# Protein abundance in untreated human iPSC-derived microglia-like cells (1 to 266 of 6937)

Human induced pluripotent stem cells were differentiated into microglia-like cells, which model the resident immune cells of the brain. These cells are the untreated controls of an experiment testing how microglia respond to pleiotrophin, a heparin-binding growth factor that astrocytes produce and that accumulates in microglia in Alzheimer's disease models. Whole-cell lysates were profiled by label-free data-independent mass spectrometry.

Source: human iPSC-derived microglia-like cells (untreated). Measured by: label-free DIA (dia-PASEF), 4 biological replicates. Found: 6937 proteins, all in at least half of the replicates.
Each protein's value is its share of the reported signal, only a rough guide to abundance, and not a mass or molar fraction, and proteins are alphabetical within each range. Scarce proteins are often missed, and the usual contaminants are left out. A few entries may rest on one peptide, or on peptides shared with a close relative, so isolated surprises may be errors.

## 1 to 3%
ACTB (Actin, cytoplasmic 1) [P60709]; CTSD (Cathepsin D) [P07339]; H4C1 (Histone H4) [P62805].

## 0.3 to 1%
ALOX5AP (Arachidonate 5-lipoxygenase-activating protein) [P20292]; ANXA5 (Annexin A5) [P08758]; ARPC4 (Actin-related protein 2/3 complex subunit 4) [P59998]; ASAH1 (Acid ceramidase) [Q13510]; ATP5F1A (ATP synthase F(1) complex subunit alpha, mitochondrial) [P25705]; ATP5F1B (ATP synthase F(1) complex subunit beta, mitochondrial) [P06576]; CFL1 (Cofilin-1) [P23528]; CORO1A (Coronin-1A) [P31146]; EEF1A1 (Elongation factor 1-alpha 1) [P68104]; ENO1 (Alpha-enolase) [P06733]; FUCA1 (Tissue alpha-L-fucosidase) [P04066]; GAPDH (Glyceraldehyde-3-phosphate dehydrogenase) [P04406]; GSN (Gelsolin) [P06396]; H2AC4/H2AC25/H2AC6 (Histone H2A type 1-B/E) [P04908]; H2BC12/H2BC12L/H2BC5/… (Histone H2B type 1-K) [O60814]; H2BC26 (Histone H2B type 3-B) [Q8N257]; H3-7 (Histone H3-7) [Q5TEC6]; HNRNPA2B1 (Heterogeneous nuclear ribonucleoproteins A2/B1) [P22626]; HSP90AB1 (Heat shock protein HSP 90-beta) [P08238]; HSP90B1 (Endoplasmin) [P14625]; HSPA1A/HSPA1B (Heat shock 70 kDa protein 1A) [P0DMV8]; HSPA5 (Endoplasmic reticulum chaperone BiP) [P11021]; HSPA8 (Heat shock cognate 71 kDa protein) [P11142]; HTRA1 (Serine protease HTRA1) [Q92743]; LCP1 (Plastin-2) [P13796]; LDHB (L-lactate dehydrogenase B chain) [P07195].
PDIA3 (Protein disulfide-isomerase A3) [P30101]; PFN1 (Profilin-1) [P07737]; PKM (Pyruvate kinase PKM) [P14618]; PPIA (Peptidyl-prolyl cis-trans isomerase A) [P62937]; PRDX1 (Peroxiredoxin-1) [Q06830]; RDX (Radixin) [P35241]; SLC25A5 (ADP/ATP translocase 2) [P05141]; TPP1 (Tripeptidyl-peptidase 1) [O14773]; TUBA1B (Tubulin alpha-1B chain) [P68363]; TUBB4B (Tubulin beta-4B chain) [P68371].

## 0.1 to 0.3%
ACADM (Medium-chain specific acyl-CoA dehydrogenase, mitochondrial) [P11310]; ACO2 (Aconitate hydratase, mitochondrial) [Q99798]; ACP2 (Lysosomal acid phosphatase) [P11117]; ACTG2 (Actin, gamma-enteric smooth muscle) [P63267]; ACTN1 (Alpha-actinin-1) [P12814]; ACTR2 (Actin-related protein 2) [P61160]; ACTR3 (Actin-related protein 3) [P61158]; ACY3 (N-acyl-aromatic-L-amino acid amidohydrolase (carboxylate-forming)) [Q96HD9]; AKR1B1 (Aldo-keto reductase family 1 member B1) [P15121]; AKR1E2 (1,5-anhydro-D-fructose reductase) [Q96JD6]; ALDH2 (Aldehyde dehydrogenase, mitochondrial) [P05091]; ALDOA (Fructose-bisphosphate aldolase A) [P04075]; ANXA2 (Annexin A2) [P07355]; ARF3/ARF1 (ADP-ribosylation factor 3) [P61204]; ARPC1B (Actin-related protein 2/3 complex subunit 1B) [O15143]; ARPC2 (Actin-related protein 2/3 complex subunit 2) [O15144]; ARPC5 (Actin-related protein 2/3 complex subunit 5) [O15511]; ATP1A1 (Sodium/potassium-transporting ATPase subunit alpha-1) [P05023]; ATP5F1C (ATP synthase F(1) complex subunit gamma, mitochondrial) [P36542]; ATP5ME (ATP synthase F(0) complex subunit e, mitochondrial) [P56385]; ATP5MG (ATP synthase F(0) complex subunit g, mitochondrial) [O75964]; ATP5PB (ATP synthase peripheral stalk subunit b, mitochondrial) [P24539]; ATP5PO (ATP synthase peripheral stalk subunit OSCP, mitochondrial) [P48047]; ATP6V1A (V-type proton ATPase catalytic subunit A) [P38606]; ATP6V1G1 (V-type proton ATPase subunit G 1) [O75348]; CALR (Calreticulin) [P27797]; CANX (Calnexin) [P27824].
CAP1 (Adenylyl cyclase-associated protein 1) [Q01518]; CAPG (Macrophage-capping protein) [P40121]; CAPZA1 (F-actin-capping protein subunit alpha-1) [P52907]; CAPZB (F-actin-capping protein subunit beta) [P47756]; CKB (Creatine kinase B-type) [P12277]; CLIC1 (Chloride intracellular channel protein 1) [O00299]; CLTC (Clathrin heavy chain 1) [Q00610]; CNDP2 (Cytosolic non-specific dipeptidase) [Q96KP4]; COL4A1 (Collagen alpha-1(IV) chain) [P02462]; COL4A2 (Collagen alpha-2(IV) chain) [P08572]; CORO1B (Coronin-1B) [Q9BR76]; COTL1 (Coactosin-like protein) [Q14019]; CPVL (Probable serine carboxypeptidase CPVL) [Q9H3G5]; CS (Citrate synthase, mitochondrial) [O75390]; CTSB (Cathepsin B) [P07858]; CTSC (Dipeptidyl peptidase 1) [P53634]; CTSS (Cathepsin S) [P25774]; CTSZ (Cathepsin Z) [Q9UBR2]; DDX39A (ATP-dependent RNA helicase DDX39A) [O00148]; DDX5 (Probable ATP-dependent RNA helicase DDX5) [P17844]; DPP7 (Dipeptidyl peptidase 2) [Q9UHL4]; EEF2 (Elongation factor 2) [P13639]; EIF4A1 (Eukaryotic initiation factor 4A-I) [P60842]; ERP29 (Endoplasmic reticulum resident protein 29) [P30040]; FABP5 (Fatty acid-binding protein 5) [Q01469]; FBXO45 (F-box/SPRY domain-containing protein 1) [P0C2W1]; FSCN1 (Fascin) [Q16658].
GAA (Lysosomal alpha-glucosidase) [P10253]; GALM (Galactose mutarotase) [Q96C23]; GDI2 (Rab GDP dissociation inhibitor beta) [P50395]; GLB1 (Beta-galactosidase) [P16278]; GLUD1 (Glutamate dehydrogenase 1, mitochondrial) [P00367]; GNAI2 (Guanine nucleotide-binding protein G(i) subunit alpha-2) [P04899]; GNB2 (Guanine nucleotide-binding protein G(I)/G(S)/G(T) subunit beta-2) [P62879]; GPX1 (Glutathione peroxidase 1) [P07203]; GSTO1 (Glutathione S-transferase omega-1) [P78417]; GSTP1 (Glutathione S-transferase P) [P09211]; H1-4 (Histone H1.4) [P10412]; H1-5 (Histone H1.5) [P16401]; HADHB (Trifunctional enzyme subunit beta, mitochondrial) [P55084]; HEXA (Beta-hexosaminidase subunit alpha) [P06865]; HEXB (Beta-hexosaminidase subunit beta) [P07686]; HLA-DMB (HLA class II histocompatibility antigen, DM beta chain) [P28068]; HLA-DQA2 (HLA class II histocompatibility antigen, DQ alpha 2 chain) [P01906]; HLA-DRA (HLA class II histocompatibility antigen, DR alpha chain) [P01903]; HLA-DRB1 (HLA class II histocompatibility antigen, DRB1 beta chain) [P01911]; HMGB1 (High mobility group protein B1) [P09429]; HNRNPA1 (Heterogeneous nuclear ribonucleoprotein A1) [P09651]; HNRNPA3 (Heterogeneous nuclear ribonucleoprotein A3) [P51991]; HNRNPC (Heterogeneous nuclear ribonucleoproteins C1/C2) [P07910]; HNRNPD (Heterogeneous nuclear ribonucleoprotein D0) [Q14103]; HNRNPU (Heterogeneous nuclear ribonucleoprotein U) [Q00839]; HSP90AA1 (Heat shock protein HSP 90-alpha) [P07900]; HSPA2 (Heat shock-related 70 kDa protein 2) [P54652].
HSPA9 (Stress-70 protein, mitochondrial) [P38646]; HSPD1 (60 kDa heat shock protein, mitochondrial) [P10809]; HSPE1 (10 kDa heat shock protein, mitochondrial) [P61604]; IDH1 (Isocitrate dehydrogenase [NADP] cytoplasmic) [O75874]; IDH2 (Isocitrate dehydrogenase [NADP], mitochondrial) [P48735]; ITGB2 (Integrin beta-2) [P05107]; LAMB4 (Laminin subunit beta-4) [A4D0S4]; LAMP2 (Lysosome-associated membrane glycoprotein 2) [P13473]; LDHA (L-lactate dehydrogenase A chain) [P00338]; MACROH2A1 (Core histone macro-H2A.1) [O75367]; MAN2B1 (Lysosomal alpha-mannosidase) [O00754]; MDH1 (Malate dehydrogenase, cytoplasmic) [P40925]; MDH2 (Malate dehydrogenase, mitochondrial) [P40926]; MSN (Moesin) [P26038]; MYH10 (Myosin-10) [P35580]; MYH9 (Myosin-9) [P35579]; MYL12B/MYL12A (Myosin regulatory light chain 12B) [O14950]; NAGA (Alpha-N-acetylgalactosaminidase) [P17050]; NAGK (N-acetyl-D-glucosamine kinase) [Q9UJ70]; NME2 (Nucleoside diphosphate kinase B) [P22392]; NPC2 (NPC intracellular cholesterol transporter 2) [P61916]; P4HB (Protein disulfide-isomerase) [P07237]; PCBP1 (Poly(rC)-binding protein 1) [Q15365]; PDIA6 (Protein disulfide-isomerase A6) [Q15084]; PGD (6-phosphogluconate dehydrogenase, decarboxylating) [P52209]; PGK1 (Phosphoglycerate kinase 1) [P00558]; PHB1 (Prohibitin 1) [P35232].
PHB2 (Prohibitin-2) [Q99623]; PLD3 (5'-3' exonuclease PLD3) [Q8IV08]; PLD4 (5'-3' exonuclease PLD4) [Q96BZ4]; PPIB (Peptidyl-prolyl cis-trans isomerase B) [P23284]; PRDX5 (Peroxiredoxin-5, mitochondrial) [P30044]; PRDX6 (Peroxiredoxin-6) [P30041]; RAB5C (Ras-related protein Rab-5C) [P51148]; RAB7A (Ras-related protein Rab-7a) [P51149]; RAC1 (Ras-related C3 botulinum toxin substrate 1) [P63000]; RACK1 (Small ribosomal subunit protein RACK1) [P63244]; RAN (GTP-binding nuclear protein Ran) [P62826]; RAP1B (Ras-related protein Rap-1b) [P61224]; RHOC (Rho-related GTP-binding protein RhoC) [P08134]; RNASE6 (Ribonuclease K6) [Q93091]; RPL27A (Large ribosomal subunit protein uL15) [P46776]; RPS11 (Small ribosomal subunit protein uS17) [P62280]; RPS15A (Small ribosomal subunit protein uS8) [P62244]; RPS16 (Small ribosomal subunit protein uS9) [P62249]; RPS18 (Small ribosomal subunit protein uS13) [P62269]; RPS27A (Ubiquitin-ribosomal protein eS31 fusion protein) [P62979]; RPS3 (Small ribosomal subunit protein uS3) [P23396]; RPS3A (Small ribosomal subunit protein eS1) [P61247]; RPS6 (Small ribosomal subunit protein eS6) [P62753]; RPS9 (Small ribosomal subunit protein uS4) [P46781]; S100A4 (Protein S100-A4) [P26447]; SAMHD1 (Deoxynucleoside triphosphate triphosphohydrolase SAMHD1) [Q9Y3Z3]; SCPEP1 (Retinoid-inducible serine carboxypeptidase) [Q9HB40].
SLC25A3 (Solute carrier family 25 member 3) [Q00325]; SOD2 (Superoxide dismutase [Mn], mitochondrial) [P04179]; SQOR (Sulfide:quinone oxidoreductase, mitochondrial) [Q9Y6N5]; TALDO1 (Transaldolase) [P37837]; TKT (Transketolase) [P29401]; TPI1 (Triosephosphate isomerase) [P60174]; TUBB (Tubulin beta chain) [P07437]; TUBB1 (Tubulin beta-1 chain) [Q9H4B7]; TUBB2A (Tubulin beta-2A chain) [Q13885]; VCP (Transitional endoplasmic reticulum ATPase) [P55072]; VDAC1 (Non-selective voltage-gated ion channel VDAC1) [P21796]; VDAC2 (Non-selective voltage-gated ion channel VDAC2) [P45880]; VDAC3 (Non-selective voltage-gated ion channel VDAC3) [Q9Y277]; VIM (Vimentin) [P08670]; WDR1 (WD repeat-containing protein 1) [O75083]; XRCC6 (X-ray repair cross-complementing protein 6) [P12956]; YWHAB (14-3-3 protein beta/alpha) [P31946]; YWHAZ (14-3-3 protein zeta/delta) [P63104].

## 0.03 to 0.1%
AHCY (Adenosylhomocysteinase) [P23526]; AIF1 (Allograft inflammatory factor 1) [P55008]; AKR1A1 (Aldo-keto reductase family 1 member A1) [P14550]; ANXA1 (Annexin A1) [P04083]; ANXA6 (Annexin A6) [P08133]; APEX1 (DNA repair nuclease/redox regulator APEX1) [P27695]; ARHGDIA (Rho GDP-dissociation inhibitor 1) [P52565]; ARHGDIB (Rho GDP-dissociation inhibitor 2) [P52566]; ARPC3 (Actin-related protein 2/3 complex subunit 3) [O15145].
ATP6V1B2 (V-type proton ATPase subunit B, brain isoform) [P21281]; CDC42 (Cell division control protein 42 homolog) [P60953]; CFL2 (Cofilin-2) [Q9Y281]; COX4I1 (Cytochrome c oxidase subunit 4 isoform 1, mitochondrial) [P13073]; CTSA (Lysosomal protective protein) [P10619]; CYRIB (CYFIP-related Rac1 interactor B) [Q9NUQ9]; DECR1 (2,4-dienoyl-CoA reductase [(3E)-enoyl-CoA-producing], mitochondrial) [Q16698]; DPYSL2 (Dihydropyrimidinase-related protein 2) [Q16555]; EEF1G (Elongation factor 1-gamma) [P26641].
EFHD2 (EF-hand domain-containing protein D2) [Q96C19]; ETFA (Electron transfer flavoprotein subunit alpha, mitochondrial) [P13804]; FKBP1A (Peptidyl-prolyl cis-trans isomerase FKBP1A) [P62942]; FUCA2 (Plasma alpha-L-fucosidase) [Q9BTY2]; GLO1 (Lactoylglutathione lyase) [Q04760]; GOT2 (Aspartate aminotransferase, mitochondrial) [P00505]; GSR (Glutathione reductase, mitochondrial) [P00390]; GSTK1 (Glutathione S-transferase kappa 1) [Q9Y2Q3]; H2AC21 (Histone H2A type 2-B) [Q8IUE6].
HADHA (Trifunctional enzyme subunit alpha, mitochondrial) [P40939]; HNRNPK (Heterogeneous nuclear ribonucleoprotein K) [P61978]; HNRNPM (Heterogeneous nuclear ribonucleoprotein M) [P52272]; IQGAP1 (Ras GTPase-activating-like protein IQGAP1) [P46940]; KCTD12 (BTB/POZ domain-containing protein KCTD12) [Q96CX2]; LAMP1 (Lysosome-associated membrane glycoprotein 1) [P11279]; LIPA (Lysosomal acid lipase/cholesteryl ester hydrolase) [P38571]; MT-CO2 (Cytochrome c oxidase subunit 2) [P00403]; PADI2 (Protein-arginine deiminase type-2) [Q9Y2J8].
PARK7 (Parkinson disease protein 7) [Q99497]; PDIA4 (Protein disulfide-isomerase A4) [P13667]; PEBP1 (Phosphatidylethanolamine-binding protein 1) [P30086]; PPT1 (Palmitoyl-protein thioesterase 1) [P50897]; PRDX3 (Thioredoxin-dependent peroxide reductase, mitochondrial) [P30048]; PSAP (Prosaposin) [P07602]; PSMA1 (Proteasome subunit alpha type-1) [P25786]; PTPRC (Receptor-type tyrosine-protein phosphatase C) [P08575]; PUM1 (Pumilio homolog 1) [Q14671].
QPRT (Nicotinate-nucleotide pyrophosphorylase [carboxylating]) [Q15274]; RAB11B (Ras-related protein Rab-11B) [Q15907]; RAB1B (Ras-related protein Rab-1B) [Q9H0U4]; RAP1A (Ras-related protein Rap-1A) [P62834]; RHOG (Rho-related GTP-binding protein RhoG) [P84095]; RNASET2 (Ribonuclease T2) [O00584]; RNPEP (Aminopeptidase B) [Q9H4A4]; RPL10A (Large ribosomal subunit protein uL1) [P62906]; RPL14 (Large ribosomal subunit protein eL14) [P50914].
RPL18A (Large ribosomal subunit protein eL20) [Q02543]; RPL22 (Large ribosomal subunit protein eL22) [P35268]; RPL4 (Large ribosomal subunit protein uL4) [P36578]; RPL6 (Large ribosomal subunit protein eL6) [Q02878]; RPL7 (Large ribosomal subunit protein uL30) [P18124]; RPL7A (Large ribosomal subunit protein eL8) [P62424]; RPS14 (Small ribosomal subunit protein uS11) [P62263]; RPS2 (Small ribosomal subunit protein uS5) [P15880]; RPSA (Small ribosomal subunit protein uS2) [P08865].
SERPINH1 (Serpin H1) [P50454]; SLC25A24 (Mitochondrial adenyl nucleotide antiporter SLC25A24) [Q6NUK1]; STAB1 (Stabilin-1) [Q9NY15]; STIP1 (Stress-induced-phosphoprotein 1) [P31948]; TGFBI (Transforming growth factor-beta-induced protein ig-h3) [Q15582]; TLN1 (Talin-1) [Q9Y490]; TUFM (Elongation factor Tu, mitochondrial) [P49411]; UQCRC2 (Cytochrome b-c1 complex subunit 2, mitochondrial) [P22695]; XRCC5 (X-ray repair cross-complementing protein 5) [P13010].
YWHAG (14-3-3 protein gamma) [P61981]; YWHAH (14-3-3 protein eta) [Q04917].

Besides abundant cytoskeletal, glycolytic and histone proteins, the top of the list is rich in lysosomal hydrolases (cathepsin D, alpha-L-fucosidase, tripeptidyl-peptidase 1, acid ceramidase, PLD4), in keeping with the phagocytic, degradative role of microglia. Leukocyte-restricted proteins such as coronin-1A, L-plastin (LCP1) and the 5-lipoxygenase-activating protein ALOX5AP also rank high and mark the myeloid identity of the cells.